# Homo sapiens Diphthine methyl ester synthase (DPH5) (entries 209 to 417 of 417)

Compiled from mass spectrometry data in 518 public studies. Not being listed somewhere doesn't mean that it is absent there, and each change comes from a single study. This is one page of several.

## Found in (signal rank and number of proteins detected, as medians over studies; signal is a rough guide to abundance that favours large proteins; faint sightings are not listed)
ME-1 cells: #3400 of 5800 (1 study)
iPSC-derived cardioids: #3000 of 4600 (1 study)
kidney tubular epithelial cells: #4300 of 9200 (1 study)
SET-2 cells: #3500 of 5900 (1 study)
SH-SY5Y cells: #3900 of 7500 (11 studies, middle half 3300 to 4400)
cancer-associated fibroblasts: #3700 of 6700 (2 studies, 3100 to 4300)
OCI-AML3 cells: #3500 of 6000 (1 study)
iPSC-derived neural cells: #4100 of 8300 (1 study)
iPSC-derived astrocytes: #3800 of 6900 (3 studies, 2900 to 4900)
KM12SM cells: #3700 of 6700 (1 study)
JeKo-1 cells: #3400 of 5500 (1 study)
SIG-M5 cells: #3500 of 5800 (1 study)
pancreatic neuroendocrine neoplasm: #3800 of 7000 (1 study)
U-937 cells: #3700 of 6400 (3 studies, 3100 to 4200)
myotubes: #3200 of 4800 (1 study)
leukemic stem/progenitor cells: #4100 of 7800 (1 study)
Ewing sarcoma xenograft tumors (Homo sapiens with Mus musculus): #3400 of 5600 (1 study)
AML cells: #3600 of 6200 (2 studies, 3200 to 4000)
Huh7 cells: #4200 of 8200 (5 studies, 3900 to 5800)
synovial membrane: #3900 of 7000 (1 study)
pericytes: #3700 of 6500 (1 study)
CA1 region of hippocampus: #3400 of 5300 (1 study)
Huh7 cells (Homo sapiens with SARS coronavirus): #3700 of 6500 (1 study)
hippocampus: #3400 of 5300 (1 study)
myocardium: #3600 of 6000 (1 study)
SEM cells: #4200 of 8100 (1 study)
A549 cells (Homo sapiens with Human adenovirus C serotype 5): #3500 of 5600 (1 study)
HUVEC-CS cells: #3600 of 5900 (1 study)
NB1 cells: #4300 of 8300 (2 studies, 3900 to 4600)
pericytes (Homo sapiens with Human immunodeficiency virus 1 with Severe acute respiratory syndrome coronavirus 2): #3800 of 6500 (1 study)
SKM-1 cells: #3600 of 6000 (1 study)
medulloblastoma: #4000 of 7200 (1 study)
pluripotent stem cells: #3500 of 5600 (1 study)
PEO1 cells: #3700 of 6300 (1 study)
osteoblasts: #4000 of 7100 (1 study)
giant cell tumor of bone cells: #4000 of 7000 (1 study)
liver: #3500 of 5400 (2 studies, 3000 to 4000)
MDA-MB-231-LM2 cells: #3600 of 5600 (1 study)
MM.1S cells: #4000 of 7100 (2 studies, 3800 to 4200)
sperm: #3900 of 6800 (2 studies, 2500 to 5300)
BT-549 cells: #4000 of 7000 (3 studies, 1400 to 4300)
DU145 cells: #3800 of 6200 (2 studies, 3500 to 4100)
colorectal cancer organoids: #3800 of 6300 (2 studies, 3500 to 4100)
mesangial cells: #4000 of 6800 (1 study)
OCI-AML5 cells: #3700 of 5900 (1 study)
pericytes (Homo sapiens with Severe acute respiratory syndrome coronavirus 2): #3900 of 6500 (1 study)
OCI-Ly1 cells: #4300 of 7900 (1 study)
PL-21 cells: #3700 of 5700 (1 study)
TIG-3 cells: #4000 of 6700 (1 study)
T47D cells: #3700 of 5900 (3 studies, 1800 to 4000)
OV81.2 cells: #4100 of 7200 (1 study)
KBM-7 cells: #4200 of 7500 (1 study)
HT-29 cells: #4500 of 8300 (4 studies, 4400 to 4700)
NCI-H2030 cells: #3900 of 6200 (1 study)
SW480 cells: #4400 of 8200 (4 studies, 2200 to 4800)
HFFF2 cells (Homo sapiens with Human betaherpesvirus 5): #4100 of 6800 (1 study)
fibroblasts (Homo sapiens with human cytomegalovirus): #4000 of 6600 (1 study)
luminal progenitor cells: #3800 of 5800 (1 study)
tumor: #3900 of 6200 (1 study)
LGG275 astrocytoma cells: #3600 of 5300 (1 study)
MCF-7 cells: #4200 of 7300 (10 studies, middle half 3800 to 4500)
MM6 cells: #3800 of 5900 (1 study)
cortical organoids: #3900 of 6100 (1 study)
AC16 cells: #4000 of 6500 (2 studies, 3600 to 4400)
brain endothelial cells: #4600 of 8500 (1 study)
A375R cells: #3800 of 5600 (1 study)
THP-1 macrophages: #3700 of 5500 (2 studies, 3600 to 3900)
MFM223 and MDA-MB-231 cells: #4200 of 6900 (1 study)
A-498 cells: #4300 of 7400 (1 study)
cultured adipocytes: #3900 of 6000 (1 study)
EOL-1 cells: #3900 of 5900 (1 study)
A2780 cells: #4400 of 7300 (3 studies, 3200 to 4400)
lung: #5100 of 9800 (2 studies, 3900 to 6300)
WM239A cells: #4400 of 7200 (1 study)
iPSC-derived endothelial cells: #4300 of 6700 (1 study)
NB4 cells: #4100 of 6000 (1 study)
LX-2 cells: #4600 of 7300 (2 studies, 4400 to 4700)
Ewing sarcoma cells: #4600 of 7300 (1 study)
dermal fibroblasts: #4300 of 6400 (3 studies, 3800 to 5700)
iPSC-derived retinal pigment epithelium: #4600 of 7600 (1 study)
HPAC cells: #4200 of 6100 (1 study)
OCI-AML2 cells: #4200 of 6100 (1 study)
aortic endothelial cells: #5000 of 8600 (1 study)
breast tumor: #4400 of 6700 (1 study)
Calu-3 cells (Homo sapiens with Severe acute respiratory syndrome coronavirus 2): #4700 of 7400 (1 study)
NCI-H660 cells: #5300 of 9500 (1 study)
HFFF2 cells: #4500 of 6700 (1 study)
cholangiocytes: #4800 of 7500 (1 study)
ARPE-19 cells: #5000 of 8300 (1 study)
cardiac endothelial cells: #5100 of 8400 (1 study)
MD55A3 cells: #4900 of 7700 (1 study)
liver sinusoidal endothelial cells: #4600 of 6800 (1 study)
fibroblasts: #4900 of 7600 (1 study)
liver endothelial cells: #5200 of 8400 (1 study)
gastric cancer cell lines: #4900 of 7500 (1 study)
lung endothelial cells: #5200 of 8500 (1 study)
CD34+ hematopoietic stem/progenitor cells: #4800 of 7000 (1 study)
293T cells: #5000 of 7600 (1 study)
BT-20 cells: #5200 of 8100 (1 study)
kidney endothelial cells: #5300 of 8500 (1 study)
H441 cells: #5000 of 7600 (1 study)
293T cells (Homo sapiens with Severe acute respiratory syndrome coronavirus 2): #5000 of 7600 (1 study)
VCaP cells: #4900 of 7100 (1 study)
SU.86.86 cells: #5200 of 7900 (1 study)
MCF7 and T47D cells: #5100 of 7400 (1 study)
NCI-H929 cells: #5500 of 8500 (1 study)
endothelial colony forming cells: #5500 of 8300 (1 study)
blood outgrowth endothelial cells: #5500 of 8300 (1 study)
cultured cancer cells: #5600 of 8300 (1 study)
iPSC-derived dopaminergic neurons: #5800 of 8800 (1 study)
Flp-In T-REx 293 cells: #5600 of 8300 (1 study)
mammary xenograft tumor (Homo sapiens with Mus musculus): #5600 of 8100 (1 study)
ovarian tumor: #6000 of 8900 (1 study)
colorectal tumor: #6400 of 10000 (1 study)
prefrontal cortex: #5900 of 8500 (1 study)
SNU-C5 cells (Homo sapiens with Escherichia coli): #6300 of 9100 (1 study)

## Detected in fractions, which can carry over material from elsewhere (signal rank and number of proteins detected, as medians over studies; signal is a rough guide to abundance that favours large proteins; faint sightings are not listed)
K562 cells, NP-40-soluble fraction: #1300 of 5400 (1 study)
IMR-90 cells, insoluble fraction: #1800 of 7300 (1 study)
fibroblasts, cytosol: #1800 of 6100 (1 study)
IMR-90 cells, soluble fraction: #1900 of 7100 (1 study)

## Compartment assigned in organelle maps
cytosol: U2OS cells, NCI-H1975 cells, Flp-In 293 cells, HEK293 cells

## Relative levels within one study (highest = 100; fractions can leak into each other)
soft tissue cancer cell lines 100, bone cancer cell lines 78, haematopoietic and lymphoid cancer cell lines 75, pleura cancer cell lines 68, down to pancreas cancer cell lines 32
HCC1937 cells 100, BT-549 cells 83, HCC1954 cells 69, SK-BR-3 cells 66, down to MCF7 cells 43
HCC38 cells 100, CAL-51 cells 64, SUM149PT cells 53, T47D cells 49, down to MCF7 cells 35
RKO cells 100, induced pluripotent stem cells 92, HT-29 cells 47
RS4;11 cells 100, UT-7 cells 95, SD-1 cells 84, HL-60 cells 78, down to ML-2 cells 17
G-361 cells 100, SK-MEL-3 cells 73, A375 cells 66, SK-MEL-1 cells 52, down to RPMI-7951 cells 44
KYSE-270 cells 100, COR-L24 cells 51, SU.86.86 cells 20, TT cells 6
HLF cells 100, HLE cells 97, HuH-6 cells 68, PLC/PRF/5 cells 59, down to Hep3B cells 24
A431 cells 100, BLM cells 57, LPS141 cells 50, SK-MEL-2 cells 36, down to MCF7 cells 7
HLF cells 100, HLE cells 97, Huh-6 cells 68, PLC/PRF/5 cells 59, down to PH5CH-LTm cells 17
JHOC-5 cells 100, SK-OV-3 cells 66, NIH:OVCAR-3 cells 61, ES-2 cells 53, down to IGROV1 cells 23
fractions of neural stem cells: cytosol 100, whole 83, nucleus 24
MOLM-16 cells 100, K562 cells 87, NOMO-1 cells 34
fractions of HEK293T cells: whole 100, microsomes 84, REEP5-positive ER membrane vesicles 39
fractions of HEK293T cells: whole 100, microsomes 58, SEC61b-positive ER membrane vesicles 28

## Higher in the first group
brain organoids derived from human induced pluripotent stem cells | prototypic OROV BeAn infection vs mock | 1.5x (n=3)
brain organoids derived from human induced pluripotent stem cells | novel reassortant OROV infection vs mock | 1.5x (n=3)
human Calu-3 cells | SARS-CoV-2 infection (24 h) vs mock | 1.5x (n=3)
human clear cell renal cell carcinoma (ccRCC) cell line cells | STBD1 siRNA knockdown vs control siRNA | 1.6x (n=3)
human FreeStyle 293-F (HEK293) suspension cells | AAV5 triple transfection (72 h) vs mock transfection | 2x (n=3)
human induced pluripotent stem cells 201B7 vs human dermal fibroblasts HDF1388 in culture | iPSC 201B7 vs parental dermal fibroblasts | 2.4x (n=3)
human K029A melanoma cells | chronic BRAF-inhibitor resistant vs parental, both DMSO-treated | 1.7x (n=3)
human K029A melanoma cells | pitavastatin plus GGPP vs pitavastatin alone, in BRAF-inhibitor resistant cells | 1.3x (n=3)
immortalized human KM155C25 skeletal muscle satellite cells | differentiation day 4 (96 h) vs proliferating myoblasts (day -1) | 1.3x (n=3)
human LNCaP prostate cancer cells vs human RWPE-1 benign prostate epithelial cells | LNCaP prostate cancer cells vs benign RWPE-1 cells, both in MEM | 1.9x (n=3)
early-stage non-small cell lung cancer tumours | large cell neuroendocrine carcinoma vs adenocarcinoma | 1.4x (n=10)
IL-2 expanded human MAIT cells isolated from blood and cultured | stimulation (anti-CD3/CD28, IL-12, IL-18, 18 h) vs IL-2 only | 1.6x (n=4)
primary human myotubes differentiated in culture from skeletal muscle myoblasts in serum-free medium | day 10 vs day 1 of differentiation, without IGF1 | 1.6x (n=4)
primary human myotubes differentiated in culture from skeletal muscle myoblasts in serum-free medium | day 10 vs day 1 of differentiation, with IGF1 | 1.6x (n=4)
human THP-1 cells | Semliki Forest virus infection vs mock | 4.6x (n=4)

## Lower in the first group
human 1BR3-hTERT immortalized fibroblasts | 6 Gy irradiation (48 h) vs untreated, in PBRM1 knockout cells | 1.4x (n=2)
human ASC/TERT1 adipose-derived mesenchymal stem cells carrying an empty vector | osteogenic induction for 14 days vs growth medium (day 0), mock control cells | 1.7x (n=3)
human ASC/TERT1 adipose-derived mesenchymal stem cells carrying a control shRNA vector | osteogenic induction for 14 days vs growth medium (day 0), control shRNA cells | 1.6x (n=3)
human CD4+ T cells infected in vitro with wild-type HIV-1 | tazemetostat vs DMSO, wild-type HIV-1 infection | 3x (n=6)
10-week cortical organoids differentiated from human induced pluripotent stem cells vs human induced pluripotent stem cells (UCLiOO017-A-1 line) | cortical organoids (IDMA medium) vs undifferentiated iPSCs | 2.9x (n=3)
cultured human cells | STM METTL3 inhibitor vs DMSO | 1.4x (n=4)
embryoid bodies differentiated from human HS980 embryonic stem cells vs human HS980 embryonic stem cells | embryoid body differentiation vs undifferentiated stem cells | 1.4x (n=3)
human HCT116 cells | indisulam (24 h) vs DMSO | 1.7x (n=6)
human HEK cells with inducible His-tagged SPG7 | doxycycline-induced wild-type SPG7 vs uninduced (DMSO) | 1.6x (n=5)
human HEK293T cells | chronic heat stress 39 °C for 1 day vs 37 °C, wild type | 1.7x (n=3)
human HEK293T cells | chronic heat stress 39 °C for 4 days vs 37 °C, wild type | 1.7x (n=3)
human HEK293T cells | chronic heat stress 39 °C for 4 days vs 37 °C, Hsp90α knockout | 1.8x (n=3)
human HEK293T cells | chronic heat stress 39 °C for 4 days vs 37 °C, Hsp90β knockout | 1.7x (n=3)
human HEK293T cells | cPDS vs untreated | 1.9x (n=5)
human hTERT RPE-1 retinal pigment epithelial cells | ionizing radiation-induced senescence vs proliferating cells | 1.8x (n=4)
induced hepatocytes differentiated from human iPSCs in culture vs human induced pluripotent stem cells | induced hepatocytes vs iPSCs, both control | quantified only in iPSC control (n=5)
human hiPSC-derived Ngn2-induced neurons vs human hiPSCs | Ngn2-induced neurons (18 days) vs hiPSCs | 3.7x (n=2)
H9 human embryonic stem cells differentiating into induced neurons by NGN2 induction | day 12 vs day 0 of neuronal differentiation | 1.4x (n=2)
human iPSC-derived cells carrying doxycycline-inducible NGN2, cultured feeder-free | day 7 of neuronal induction vs undifferentiated iPSCs | 2x (n=3)
human iPSC-derived cells carrying doxycycline-inducible NGN2, cultured feeder-free | day 14 of neuronal induction vs undifferentiated iPSCs | 1.8x (n=3)
human induced pluripotent stem cells differentiated into keratinocytes in culture | day 17 of differentiation vs day 0 | 1.6x (n=5)
human KOLF2.1J iPSCs differentiated into neurons in culture | day 7 of neuronal differentiation vs undifferentiated iPSCs | 1.8x (n=5)
human KOLF2.1J iPSCs differentiated into neurons in culture | day 10 of neuronal differentiation vs undifferentiated iPSCs | 2.2x (n=5)
human KOLF2.1J iPSCs differentiated into neurons in culture | day 14 of neuronal differentiation vs undifferentiated iPSCs | 2.4x (n=5)
human KOLF2.1J iPSCs differentiated into neurons in culture | day 21 of neuronal differentiation vs undifferentiated iPSCs | 2.7x (n=5)
human Ff-I01 iPSCs differentiated into hepatocyte-like cells in 2D culture | day 4 of differentiation vs day 0 iPSCs | 2x (n=2)
human Ff-I01 iPSCs differentiated into hepatocyte-like cells in 2D culture | day 7 of differentiation vs day 0 iPSCs | 2.8x (n=3)
human Ff-I01 iPSCs differentiated into hepatocyte-like cells in 2D culture | day 9 of differentiation vs day 0 iPSCs | 3x (n=3)
human Ff-I01 iPSCs differentiated into hepatocyte-like cells in 2D culture | day 11 of differentiation vs day 0 iPSCs | 3.1x (n=3); this study has 3 more such comparisons
human K029A melanoma cells | pitavastatin (24 h) vs DMSO, in BRAF-inhibitor resistant cells | 1.4x (n=3)
human LUHMES cells differentiated towards neurons in culture | day 15 of differentiation vs day 0, wild type | 1.9x (n=3)
human MCF7 breast cancer cells | long-term estrogen-deprived (LTED) cells in their own estrogen-free medium vs parental cells in normal medium | 1.9x (n=3)
human MCF7 breast cancer cells | long-term estrogen deprivation vs parental regular medium | 1.8x (n=3)
human MDA-MB-231 breast cancer cells | palbociclib (7 days) vs DMSO, in serum-containing medium | 1.6x (n=2)
serum-free culture medium of human MDA-MB-231 breast cancer cells | palbociclib (7 days) vs DMSO | 1.4x (n=3)
human PaTu-8902 pancreatic cancer cells | 5 uM brequinar (24 h) vs DMSO | 1.3x (n=3)
human PaTu-8902 pancreatic cancer cells | 500 nM brequinar (7 days) vs DMSO | 1.9x (n=3)
human PaTu-8902 pancreatic cancer cells | 5 uM brequinar (7 days) vs DMSO | 2x (n=3)
human PaTu-8988T pancreatic cancer cells | 5 uM brequinar (24 h) vs DMSO | 1.4x (n=3)
human ReNcell neural stem cells differentiated into neurons | day 3 vs day 0 of neuronal induction, 2D culture | 1.3x (n=2)
human RPE1 cells arrested in G1 with palbociclib | palbociclib 6 days vs 2 days | 1.7x (n=3)
human SH-SY5Y neuroblastoma cells | retinoic acid (7 days) vs vehicle | quantified only in vehicle 7 d (n=3)
human SH-SY5Y neuroblastoma cells | FT671 vs DMSO, undifferentiated | 2.5x (n=3)
PMA-differentiated human THP-1 macrophages vs human THP-1 cells | PMA-differentiated M0 macrophages vs undifferentiated THP-1 monocytes | 1.8x (n=3)
human U251 glioblastoma cells under continuous temozolomide treatment | temozolomide for 6 days vs untreated | 2x (n=5)

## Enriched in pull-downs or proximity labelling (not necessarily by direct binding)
anti-FLAG pull-downs from human 293 cells transfected with FLAG-AK2 vs anti-FLAG pull-downs from human 293 cells transfected with empty vector | FLAG-AK2 pull-down vs empty vector pull-down, both SDA crosslinked in cells | 3.4x (n=3)

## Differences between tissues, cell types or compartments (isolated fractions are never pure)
Homo sapiens CD4+ T cells | nucleus vs cytosol, resting cells | 2.8x lower (n=3)
Homo sapiens CD4+ T cells | membrane/organelle fraction vs cytosol, resting cells | 2.8x lower (n=3)
Homo sapiens | fibroblasts vs iPSCs | 1.3x lower (n=3)
Homo sapiens | foreskin fibroblasts vs H9 embryonic stem cells | 1.3x lower (n=3)
Homo sapiens HEK293F cells | nuclear fraction vs cytoplasmic fraction | quantified only in cytoplasm input (n=4)
human HEK293T cells expressing cleavable epitope-tagged SEC61b | microsomes vs cell lysate | 1.8x lower (n=3)
Homo sapiens | HepG2 cells vs PH5CH hepatocytes | 1.7x higher (n=3)
Homo sapiens | HLE cells vs PH5CH hepatocytes | 3.5x higher (n=3)
Homo sapiens | HT-29 cells vs iPSCs | 1.9x lower (n=3)
Homo sapiens | HUVECs vs iPSCs | 2.3x lower (n=3)
human neural stem cells | nucleus vs whole cell input | 3.1x lower (n=4)
human neural stem cells | nucleus vs cytosol | 4x lower (n=4)